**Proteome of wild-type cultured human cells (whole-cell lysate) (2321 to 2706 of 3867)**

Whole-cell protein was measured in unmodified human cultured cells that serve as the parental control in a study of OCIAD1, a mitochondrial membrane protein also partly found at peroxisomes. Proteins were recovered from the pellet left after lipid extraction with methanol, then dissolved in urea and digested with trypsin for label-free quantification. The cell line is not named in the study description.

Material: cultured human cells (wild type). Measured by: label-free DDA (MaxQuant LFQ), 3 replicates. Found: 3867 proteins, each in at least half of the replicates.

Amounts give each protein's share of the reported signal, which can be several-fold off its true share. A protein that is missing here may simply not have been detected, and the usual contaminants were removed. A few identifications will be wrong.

FCF1 (rRNA-processing protein FCF1 homolog): 45 ppm; SMARCB1 (SWI/SNF-related matrix-associated actin-dependent regulator of chromatin subfamily B member 1): 45 ppm; DRG1 (Developmentally-regulated GTP-binding protein 1): 45 ppm; BPNT2 (Golgi-resident adenosine 3',5'-bisphosphate 3'-phosphatase): 45 ppm; PEX3 (Peroxisomal biogenesis factor 3): 45 ppm; TUBB4A (Tubulin beta-4A chain): 45 ppm; ANKFY1 (Rabankyrin-5): 45 ppm; NUDT5 (ADP-sugar pyrophosphatase): 45 ppm; RPS6KA3 (Ribosomal protein S6 kinase alpha-3): 45 ppm.
IST1 (IST1 homolog): 45 ppm; SLC30A1 (Proton-coupled zinc antiporter SLC30A1): 45 ppm; SMARCC1 (SWI/SNF complex subunit SMARCC1): 45 ppm; DHODH (Dihydroorotate dehydrogenase (quinone), mitochondrial): 45 ppm; CARM1 (Histone-arginine methyltransferase CARM1): 45 ppm; PAWR (PRKC apoptosis WT1 regulator protein): 45 ppm; BAIAP2 (BAR/IMD domain-containing adapter protein 2): 45 ppm; APOOL (MICOS complex subunit MIC27): 45 ppm; ZNF638 (Zinc finger protein 638): 45 ppm.
TXN (Thioredoxin): 45 ppm; PHPT1 (14 kDa phosphohistidine phosphatase): 45 ppm; PHF2 (Lysine-specific demethylase PHF2): 45 ppm; RAVER1 (Ribonucleoprotein PTB-binding 1): 45 ppm; TPD52 (Tumor protein D52): 45 ppm; RO60 (RNA-binding protein RO60): 45 ppm; ATL2 (Atlastin-2): 45 ppm; ZC3H11A (Zinc finger CCCH domain-containing protein 11A): 44 ppm; FAM98B (Protein FAM98B): 44 ppm.
USO1 (General vesicular transport factor p115): 44 ppm; MT-ND5 (NADH-ubiquinone oxidoreductase chain 5): 44 ppm, detected in 2 of 3; CDK5RAP1 (Mitochondrial tRNA methylthiotransferase CDK5RAP1): 44 ppm; SLC30A7 (Zinc transporter 7): 44 ppm, detected in 2 of 3; MACROD1 (ADP-ribose glycohydrolase MACROD1): 44 ppm; PALS2 (Protein PALS2): 44 ppm; TM9SF4 (Transmembrane 9 superfamily member 4): 44 ppm; ACP1 (Low molecular weight phosphotyrosine protein phosphatase): 44 ppm; POM121C (Nuclear envelope pore membrane protein POM 121C): 44 ppm.
TMTC3 (Protein O-mannosyl-transferase TMTC3): 44 ppm; EHMT1 (Histone-lysine N-methyltransferase EHMT1): 44 ppm; RBM42 (RNA-binding protein 42): 44 ppm; MYO18A (Unconventional myosin-XVIIIa): 44 ppm; POLR1G (DNA-directed RNA polymerase I subunit RPA34): 44 ppm; UROD (Uroporphyrinogen decarboxylase): 44 ppm; TTYH3 (Protein tweety homolog 3): 44 ppm; CHMP2A (Charged multivesicular body protein 2a): 44 ppm; DHX8 (ATP-dependent RNA helicase DHX8): 44 ppm.
NARS2 (Asparaginyl-tRNA synthetase): 44 ppm; EIF2B3 (Translation initiation factor eIF2B subunit gamma): 44 ppm; BPNT1 (3'(2'),5'-bisphosphate nucleotidase 1): 44 ppm; SLC27A4 (Long-chain fatty acid transport protein 4): 44 ppm; DDX28 (Probable ATP-dependent RNA helicase DDX28): 44 ppm; SUPT4H1 (Transcription elongation factor SPT4): 44 ppm; SLC25A19 (Mitochondrial thiamine pyrophosphate carrier): 44 ppm; TIPRL (TIP41-like protein): 44 ppm; RETREG3 (Reticulophagy regulator 3): 44 ppm.
TAOK2 (Serine/threonine-protein kinase TAO2): 44 ppm, detected in 2 of 3; NSUN4 (5-cytosine rRNA methyltransferase NSUN4): 44 ppm; AHSA1 (Activator of 90 kDa heat shock protein ATPase homolog 1): 44 ppm; PPP4R3A (Serine/threonine-protein phosphatase 4 regulatory subunit 3A): 44 ppm; MBNL1 (Muscleblind-like protein 1): 44 ppm; SP3 (Transcription factor Sp3): 44 ppm; ABCB1 (ATP-dependent translocase ABCB1): 44 ppm; WDR6 (tRNA (34-2'-O)-methyltransferase regulator WDR6): 43 ppm; AHCYL1 (S-adenosylhomocysteine hydrolase-like protein 1): 43 ppm.
GALNS (N-acetylgalactosamine-6-sulfatase): 43 ppm; SPECC1 (Cytospin-B): 43 ppm; SMARCE1 (SWI/SNF-related matrix-associated actin-dependent regulator of chromatin subfamily E member 1): 43 ppm; ANO6 (Anoctamin-6): 43 ppm; SPOUT1 (28S rRNA (uridine-N(3))-methyltransferase): 43 ppm; RBM12 (RNA-binding protein 12): 43 ppm; KIF2A (Kinesin-like protein KIF2A): 43 ppm; NECTIN2 (Nectin-2): 43 ppm; LYRM4 (LYR motif-containing protein 4): 43 ppm, detected in 2 of 3.
CRELD2 (Protein disulfide isomerase CRELD2): 43 ppm; UBE2O ((E3-independent) E2 ubiquitin-conjugating enzyme): 43 ppm; FAM98A (Protein FAM98A): 43 ppm; NUFIP2 (FMR1-interacting protein NUFIP2): 43 ppm; EXOSC4 (Exosome complex component RRP41): 43 ppm; GOLGA2 (Golgin subfamily A member 2): 43 ppm; TRIP12 (E3 ubiquitin-protein ligase TRIP12): 43 ppm; PPAT (Amidophosphoribosyltransferase): 43 ppm; CUL4B (Cullin-4B): 43 ppm.
PHF3 (PHD finger protein 3): 43 ppm; RPAP3 (RNA polymerase II-associated protein 3): 43 ppm; TYSND1 (Peroxisomal leader peptide-processing protease): 43 ppm; CHAF1A (Chromatin assembly factor 1 subunit A): 43 ppm; UFSP2 (Ufm1-specific protease 2): 43 ppm; MPV17 (Mitochondrial inner membrane protein Mpv17): 43 ppm; MAPRE2 (Microtubule-associated protein RP/EB family member 2): 43 ppm; CRAT (Carnitine O-acetyltransferase): 43 ppm; DR1 (Protein Dr1): 42 ppm.
SELENOF (Selenoprotein F): 42 ppm; THEM4 (Acyl-coenzyme A thioesterase THEM4): 42 ppm; SMPD4 (Sphingomyelin phosphodiesterase 4): 42 ppm; PPP1R7 (Protein phosphatase 1 regulatory subunit 7): 42 ppm; MARS2 (Methionine--tRNA ligase, mitochondrial): 42 ppm; ALG1 (Chitobiosyldiphosphodolichol beta-mannosyltransferase): 42 ppm; RBM34 (RNA-binding protein 34): 42 ppm; CWC27 (Spliceosome-associated protein CWC27 homolog): 42 ppm; AUH (Methylglutaconyl-CoA hydratase, mitochondrial): 42 ppm.
RBM17 (Splicing factor 45): 42 ppm; DHCR24 (Delta(24)-sterol reductase): 42 ppm; RRM2 (Ribonucleoside-diphosphate reductase subunit M2): 42 ppm; TSG101 (Tumor susceptibility gene 101 protein): 42 ppm; CACNA2D1 (Voltage-dependent calcium channel subunit alpha-2/delta-1): 42 ppm; MBD1 (Methyl-CpG-binding domain protein 1): 42 ppm; PCM1 (Pericentriolar material 1 protein): 42 ppm; MDN1 (Midasin): 42 ppm; CAV1 (Caveolin-1): 42 ppm.
RALB (Ras-related protein Ral-B): 42 ppm; TEX10 (Testis-expressed protein 10): 42 ppm; FLAD1 (FAD synthase): 42 ppm; ISYNA1 (Inositol-3-phosphate synthase 1): 42 ppm; CZIB (CXXC motif containing zinc binding protein): 42 ppm; CTDSPL2 (CTD small phosphatase-like protein 2): 42 ppm; TWF1 (Twinfilin-1): 42 ppm; FKBP1A (Peptidyl-prolyl cis-trans isomerase FKBP1A): 41 ppm; BET1 (BET1 homolog): 41 ppm.
NEMP1 (Nuclear envelope integral membrane protein 1): 41 ppm; PBXIP1 (Pre-B-cell leukemia transcription factor-interacting protein 1): 41 ppm; IAH1 (Isoamyl acetate-hydrolyzing esterase 1 homolog): 41 ppm; CCDC12 (Coiled-coil domain-containing protein 12): 41 ppm; POLR2L (DNA-directed RNA polymerases I, II, and III subunit RPABC5): 41 ppm; AGPAT1 (1-acyl-sn-glycerol-3-phosphate acyltransferase alpha): 41 ppm; MACF1 (Microtubule-actin cross-linking factor 1, isoforms 1/2/3/4/5): 41 ppm; AP1G1 (AP-1 complex subunit gamma-1): 41 ppm; SORT1 (Sortilin): 41 ppm.
CPNE8 (Copine-8): 41 ppm; XPO7 (Exportin-7): 41 ppm; CHMP6 (Charged multivesicular body protein 6): 41 ppm; NCKAP1 (Nck-associated protein 1): 41 ppm; DEGS1 (Sphingolipid delta(4)-desaturase DES1): 41 ppm; MT-ND1 (NADH-ubiquinone oxidoreductase chain 1): 41 ppm; SLC25A21 (Mitochondrial 2-oxodicarboxylate carrier): 41 ppm; DECR1 (2,4-dienoyl-CoA reductase [(3E)-enoyl-CoA-producing], mitochondrial): 41 ppm; PREPL (Prolyl endopeptidase-like): 41 ppm.
AAR2 (Protein AAR2 homolog): 41 ppm; SRC (Proto-oncogene tyrosine-protein kinase Src): 41 ppm; MTA2 (Metastasis-associated protein MTA2): 41 ppm; SCRN3 (Secernin-3): 41 ppm; ANAPC7 (Anaphase-promoting complex subunit 7): 41 ppm; PYCR1 (Pyrroline-5-carboxylate reductase 1, mitochondrial): 41 ppm; TIMMDC1 (Complex I assembly factor TIMMDC1, mitochondrial): 40 ppm; DYNLT1 (Dynein light chain Tctex-type 1): 40 ppm; SPAG9 (C-Jun-amino-terminal kinase-interacting protein 4): 40 ppm.
MPC1 (Mitochondrial pyruvate carrier 1): 40 ppm; CTSZ (Cathepsin Z): 40 ppm; SHMT1 (Serine hydroxymethyltransferase, cytosolic): 40 ppm; LANCL2 (LanC-like protein 2): 40 ppm; ABCC1 (Multidrug resistance-associated protein 1): 40 ppm; TMEM14C (Transmembrane protein 14C): 40 ppm; DDX41 (Probable ATP-dependent RNA helicase DDX41): 40 ppm; TLE3 (Transducin-like enhancer protein 3): 40 ppm; HDHD3 (Haloacid dehalogenase-like hydrolase domain-containing protein 3): 40 ppm.
DDX24 (ATP-dependent RNA helicase DDX24): 40 ppm; PPID (Peptidyl-prolyl cis-trans isomerase D): 40 ppm; KIF11 (Kinesin-like protein KIF11): 40 ppm; ABHD12 (Lysophosphatidylserine lipase ABHD12): 40 ppm; PTGR3 (Prostaglandin reductase 3): 40 ppm; GNL1 (Guanine nucleotide-binding protein-like 1): 40 ppm; TOE1 (Target of EGR1 protein 1): 40 ppm; DYNC1LI2 (Cytoplasmic dynein 1 light intermediate chain 2): 40 ppm; MFN1 (Mitofusin-1): 40 ppm.
BNIP1 (Vesicle transport protein SEC20): 40 ppm; MPRIP (Myosin phosphatase Rho-interacting protein): 40 ppm; ABCB6 (ATP-binding cassette sub-family B member 6): 40 ppm; PTDSS2 (Phosphatidylserine synthase 2): 40 ppm; ERGIC2 (Endoplasmic reticulum-Golgi intermediate compartment protein 2): 40 ppm; ELOB (Elongin-B): 40 ppm; MPZL1 (Myelin protein zero-like protein 1): 40 ppm; SNX5 (Sorting nexin-5): 39 ppm; DHRS7 (Dehydrogenase/reductase SDR family member 7): 39 ppm.
ZYX (Zyxin): 39 ppm; PRC1 (Protein regulator of cytokinesis 1): 39 ppm; TUBG1/TUBG2 (Tubulin gamma-1 chain): 39 ppm; TAP1 (Antigen peptide transporter 1): 39 ppm; TRUB1 (Pseudouridylate synthase TRUB1): 39 ppm, detected in 2 of 3; CDKAL1 (Threonylcarbamoyladenosine tRNA methylthiotransferase): 39 ppm; RRP8 (Ribosomal RNA-processing protein 8): 39 ppm; RMND1 (Required for meiotic nuclear division protein 1 homolog): 39 ppm; AFDN (Afadin): 39 ppm.
NIT2 (Omega-amidase NIT2): 39 ppm; SOD1 (Superoxide dismutase [Cu-Zn]): 39 ppm, detected in 2 of 3; MAT2B (Methionine adenosyltransferase 2 subunit beta): 39 ppm; RNF2 (E3 ubiquitin-protein ligase RING2): 39 ppm; FN3KRP (Ketosamine-3-kinase): 39 ppm; MOB4 (MOB-like protein phocein): 39 ppm; WIZ (Protein Wiz): 39 ppm; YLPM1 (YLP motif-containing protein 1): 39 ppm; FUCA2 (Plasma alpha-L-fucosidase): 39 ppm.
IGF1R (Insulin-like growth factor 1 receptor): 39 ppm; SLC44A1 (Choline transporter-like protein 1): 39 ppm; NDUFB1 (NADH dehydrogenase [ubiquinone] 1 beta subcomplex subunit 1): 39 ppm; MIX23 (Protein MIX23): 39 ppm; RNASET2 (Ribonuclease T2): 39 ppm; PAK1IP1 (p21-activated protein kinase-interacting protein 1): 39 ppm; COPS7B (COP9 signalosome complex subunit 7b): 38 ppm; RSL24D1 (Probable ribosome biogenesis protein RLP24): 38 ppm; XPC (DNA repair protein complementing XP-C cells): 38 ppm.
NME4 (Nucleoside diphosphate kinase, mitochondrial): 38 ppm; DPYSL3 (Dihydropyrimidinase-related protein 3): 38 ppm; EIF2A (Eukaryotic translation initiation factor 2A): 38 ppm; PVR (Poliovirus receptor): 38 ppm; NAT14 (Probable N-acetyltransferase 14): 38 ppm; INCENP (Inner centromere protein): 38 ppm; NEDD1 (Protein NEDD1): 38 ppm; JPT2 (Jupiter microtubule associated homolog 2): 38 ppm; TFIP11 (Tuftelin-interacting protein 11): 38 ppm.
GCLC (Glutamate--cysteine ligase catalytic subunit): 38 ppm; OVCA2 (Esterase OVCA2): 38 ppm; PYGB (Glycogen phosphorylase, brain form): 38 ppm; COA1 (Cytochrome c oxidase assembly factor 1 homolog): 38 ppm; UBL5 (Ubiquitin-like protein 5): 38 ppm, detected in 2 of 3; DMAC2 (Distal membrane-arm assembly complex protein 2): 38 ppm; IDI1 (Isopentenyl-diphosphate Delta-isomerase 1): 38 ppm; CDS2 (Phosphatidate cytidylyltransferase 2): 38 ppm; LSR (Lipolysis-stimulated lipoprotein receptor): 38 ppm.
ARF5 (ADP-ribosylation factor 5): 38 ppm; GALK1 (Galactokinase): 38 ppm; CCDC97 (Coiled-coil domain-containing protein 97): 38 ppm; GSK3A (Glycogen synthase kinase-3 alpha): 38 ppm; PDCD4 (Programmed cell death protein 4): 38 ppm; PURA (Transcriptional activator protein Pur-alpha): 38 ppm; RAB4A (Ras-related protein Rab-4A): 38 ppm; EHHADH (Peroxisomal bifunctional enzyme): 38 ppm; BAZ1A (Bromodomain adjacent to zinc finger domain protein 1A): 38 ppm.
USP10 (Ubiquitin carboxyl-terminal hydrolase 10): 38 ppm; YIF1B (Protein YIF1B): 38 ppm; DPY19L1 (Protein C-mannosyl-transferase DPY19L1): 38 ppm; CENPF (Centromere protein F): 38 ppm; PRKCI (Protein kinase C iota type): 38 ppm; GGCT (Gamma-glutamylcyclotransferase): 37 ppm, detected in 2 of 3; PFKM (ATP-dependent 6-phosphofructokinase, muscle type): 37 ppm; ANKZF1 (tRNA endonuclease ANKZF1): 37 ppm, detected in 2 of 3; PFN2 (Profilin-2): 37 ppm.
DCTN4 (Dynactin subunit 4): 37 ppm; ARHGEF2 (Rho guanine nucleotide exchange factor 2): 37 ppm; TMLHE (Trimethyllysine dioxygenase, mitochondrial): 37 ppm; CIZ1 (Cip1-interacting zinc finger protein): 37 ppm; DHFR (Dihydrofolate reductase): 37 ppm; PALM (Paralemmin-1): 37 ppm; GPKOW (G-patch domain and KOW motifs-containing protein): 37 ppm; C11orf98 (Uncharacterized protein C11orf98): 37 ppm; NTMT1 (N-terminal Xaa-Pro-Lys N-methyltransferase 1): 37 ppm.
STIM1 (Stromal interaction molecule 1): 37 ppm; SLK (STE20-like serine/threonine-protein kinase): 37 ppm; GRPEL2 (GrpE protein homolog 2, mitochondrial): 37 ppm; GTF2F2 (General transcription factor IIF subunit 2): 37 ppm; MTPN (Myotrophin): 37 ppm; REPS1 (RalBP1-associated Eps domain-containing protein 1): 37 ppm; ARFGAP1 (ADP-ribosylation factor GTPase-activating protein 1): 37 ppm; DIMT1 (Dimethyladenosine transferase): 37 ppm; SAR1B (Small COPII coat GTPase SAR1B): 37 ppm.
ELOVL5 (Very long chain fatty acid elongase 5): 37 ppm, detected in 2 of 3; SMARCA1 (SWI/SNF-related matrix-associated actin-dependent regulator of chromatin subfamily A member 1): 37 ppm; ALG2 (Alpha-1,3/1,6-mannosyltransferase ALG2): 37 ppm; SERPINB6 (Serpin B6): 37 ppm; MRPL32 (Large ribosomal subunit protein bL32m): 37 ppm; KIF20A (Kinesin-like protein KIF20A): 37 ppm; TXLNA (Alpha-taxilin): 37 ppm; EMC6 (ER membrane protein complex subunit 6): 37 ppm, detected in 2 of 3; CDK2 (Cyclin-dependent kinase 2): 36 ppm.
NHERF1 (Na(+)/H(+) exchange regulatory cofactor NHE-RF1): 36 ppm; ICMT (Protein-S-isoprenylcysteine O-methyltransferase): 36 ppm; NIT1 (Deaminated glutathione amidase): 36 ppm, detected in 2 of 3; ZMYM4 (Zinc finger MYM-type protein 4): 36 ppm; VWA8 (von Willebrand factor A domain-containing protein 8): 36 ppm; SART3 (Spliceosome associated factor 3, U4/U6 recycling protein): 36 ppm; NOA1 (Nitric oxide-associated protein 1): 36 ppm; PFDN6 (Prefoldin subunit 6): 36 ppm; GLE1 (mRNA export factor GLE1): 36 ppm.
EIF4A2 (Eukaryotic initiation factor 4A-II): 36 ppm; DMD (Dystrophin): 36 ppm; SEC31A (Protein transport protein Sec31A): 36 ppm; SCAF1 (Splicing factor, arginine/serine-rich 19): 36 ppm; PGM2 (Phosphopentomutase): 36 ppm; MTF2 (Metal-response element-binding transcription factor 2): 36 ppm; GEMIN5 (Gem-associated protein 5): 36 ppm; GIT1 (ARF GTPase-activating protein GIT1): 36 ppm; GOSR2 (Golgi SNAP receptor complex member 2): 36 ppm, detected in 2 of 3.
RAB12 (Ras-related protein Rab-12): 36 ppm; MRPL33 (Large ribosomal subunit protein bL33m): 36 ppm; EIF2B5 (Translation initiation factor eIF2B subunit epsilon): 36 ppm; HRAS (GTPase HRas): 36 ppm; GSN (Gelsolin): 36 ppm; CHCHD4 (Mitochondrial intermembrane space import and assembly protein 40): 36 ppm; PBK (Lymphokine-activated killer T-cell-originated protein kinase): 36 ppm; IFT27 (Intraflagellar transport protein 27 homolog): 36 ppm; BAK1 (Bcl-2 homologous antagonist/killer): 36 ppm.
PACSIN2 (Protein kinase C and casein kinase substrate in neurons protein 2): 36 ppm; STOM (Stomatin): 36 ppm; GNPDA1 (Glucosamine-6-phosphate deaminase 1): 36 ppm; PIGU (GPI-anchor transamidase component PIGU): 36 ppm; AGFG1 (Arf-GAP domain and FG repeat-containing protein 1): 36 ppm; EED (Polycomb protein EED): 36 ppm; ABCF2 (ATP-binding cassette sub-family F member 2): 36 ppm; DMAC2L (ATP synthase subunit s, mitochondrial): 35 ppm; NAE1 (NEDD8-activating enzyme E1 regulatory subunit): 35 ppm.
CLGN (Calmegin): 35 ppm; CHID1 (Chitinase domain-containing protein 1): 35 ppm; SORD (Sorbitol dehydrogenase): 35 ppm; AIP (AH receptor-interacting protein): 35 ppm; GNPAT (Dihydroxyacetone phosphate acyltransferase): 35 ppm; SUOX (Sulfite oxidase, mitochondrial): 35 ppm; RIF1 (Telomere-associated protein RIF1): 35 ppm; GTF3C5 (General transcription factor 3C polypeptide 5): 35 ppm; MRPL35 (Large ribosomal subunit protein bL35m): 35 ppm.
RADX (RPA-related protein RADX): 35 ppm; TCF20 (Transcription factor 20): 35 ppm, detected in 2 of 3; SLC25A22 (Mitochondrial glutamate carrier 1): 35 ppm; EIF2B4 (Translation initiation factor eIF2B subunit delta): 35 ppm; NOSIP (Nitric oxide synthase-interacting protein): 35 ppm; WDR82 (WD repeat-containing protein 82): 35 ppm; USF2 (Upstream stimulatory factor 2): 35 ppm; CBX8 (Chromobox protein homolog 8): 35 ppm; SH3GL1 (Endophilin-A2): 35 ppm.
USP30 (Ubiquitin carboxyl-terminal hydrolase 30): 35 ppm; ALDH16A1 (Aldehyde dehydrogenase family 16 member A1): 35 ppm; PLBD2 (Putative phospholipase B-like 2): 35 ppm; TPBG (Trophoblast glycoprotein): 35 ppm; TAOK1 (Serine/threonine-protein kinase TAO1): 35 ppm; NUDCD2 (NudC domain-containing protein 2): 35 ppm; POLD1 (DNA polymerase delta catalytic subunit): 35 ppm; GLIPR2 (Golgi-associated plant pathogenesis-related protein 1): 35 ppm; ZFPL1 (Zinc finger protein-like 1): 35 ppm.
AHCTF1 (Protein ELYS): 35 ppm; COX19 (Cytochrome c oxidase assembly protein COX19): 35 ppm; URB1 (Nucleolar pre-ribosomal-associated protein 1): 35 ppm; SMARCD2 (SWI/SNF-related matrix-associated actin-dependent regulator of chromatin subfamily D member 2): 35 ppm; RARS2 (Probable arginine--tRNA ligase, mitochondrial): 34 ppm; GABARAPL2 (Gamma-aminobutyric acid receptor-associated protein-like 2): 34 ppm; TBC1D10B (TBC1 domain family member 10B): 34 ppm; HSD17B7 (3-keto-steroid reductase/17-beta-hydroxysteroid dehydrogenase 7): 34 ppm; GAPVD1 (GTPase-activating protein and VPS9 domain-containing protein 1): 34 ppm.
EPN1 (Epsin-1): 34 ppm; ETHE1 (Persulfide dioxygenase ETHE1, mitochondrial): 34 ppm; GALNT7 (N-acetylgalactosaminyltransferase 7): 34 ppm; ADAMTS1 (A disintegrin and metalloproteinase with thrombospondin motifs 1): 34 ppm; PPWD1 (Peptidylprolyl isomerase domain and WD repeat-containing protein 1): 34 ppm; ESF1 (ESF1 homolog): 34 ppm; RNGTT (mRNA-capping enzyme): 34 ppm; PAPSS2 (Bifunctional 3'-phosphoadenosine 5'-phosphosulfate synthase 2): 34 ppm; SCAF4 (SR-related and CTD-associated factor 4): 34 ppm.
HBS1L (HBS1-like protein): 34 ppm; DNAAF5 (Dynein axonemal assembly factor 5): 34 ppm; CLUH (Clustered mitochondria protein homolog): 34 ppm; SLC35B2 (Adenosine 3'-phospho 5'-phosphosulfate transporter 1): 34 ppm; DNMT1 (DNA (cytosine-5)-methyltransferase 1): 34 ppm; ASNS (Asparagine synthetase [glutamine-hydrolyzing]): 34 ppm; CDC27 (Cell division cycle protein 27 homolog): 34 ppm; GTF3C3 (General transcription factor 3C polypeptide 3): 34 ppm; GTPBP1 (GTP-binding protein 1): 34 ppm.
ATP6V1D (V-type proton ATPase subunit D): 34 ppm; NUBP2 (Cytosolic Fe-S cluster assembly factor NUBP2): 34 ppm; LLGL1 (Lethal(2) giant larvae protein homolog 1): 34 ppm; BAZ2A (Bromodomain adjacent to zinc finger domain protein 2A): 34 ppm; CSK (Tyrosine-protein kinase CSK): 34 ppm; TMEM160 (Transmembrane protein 160): 33 ppm, detected in 2 of 3; RP2 (Protein XRP2): 33 ppm; GTF3C4 (General transcription factor 3C polypeptide 4): 33 ppm; PTCD1 (Pentatricopeptide repeat-containing protein 1, mitochondrial): 33 ppm.
GSS (Glutathione synthetase): 33 ppm; SNTB2 (Beta-2-syntrophin): 33 ppm; ARF6 (ADP-ribosylation factor 6): 33 ppm; LRRFIP1 (Leucine-rich repeat flightless-interacting protein 1): 33 ppm; GLMP (Glycosylated lysosomal membrane protein): 33 ppm, detected in 2 of 3; BMI1 (Polycomb complex protein BMI-1): 33 ppm; BLVRB (Flavin reductase (NADPH)): 33 ppm; FKBP9 (Peptidyl-prolyl cis-trans isomerase FKBP9): 33 ppm; GK/GK3 (Glycerol kinase): 33 ppm.
MYO5A (Unconventional myosin-Va): 33 ppm; UFM1 (Ubiquitin-fold modifier 1): 33 ppm; NRBP1 (Nuclear receptor-binding protein): 33 ppm; TOLLIP (Toll-interacting protein): 33 ppm; PECR (Peroxisomal trans-2-enoyl-CoA reductase): 33 ppm; SEPTIN8 (Septin-8): 33 ppm; CNOT9 (CCR4-NOT transcription complex subunit 9): 33 ppm; GTF2F1 (General transcription factor IIF subunit 1): 33 ppm; CCDC127 (Coiled-coil domain-containing protein 127): 33 ppm.
RPRD2 (Regulation of nuclear pre-mRNA domain-containing protein 2): 33 ppm; SMPDL3B (Acid sphingomyelinase-like phosphodiesterase 3b): 33 ppm; TTC13 (Tetratricopeptide repeat protein 13): 33 ppm; SMAP (Small acidic protein): 33 ppm; LIPA (Lysosomal acid lipase/cholesteryl ester hydrolase): 33 ppm; STARD7 (StAR-related lipid transfer protein 7, mitochondrial): 33 ppm; TPP2 (Tripeptidyl-peptidase 2): 33 ppm; HSPA14 (Heat shock 70 kDa protein 14): 33 ppm.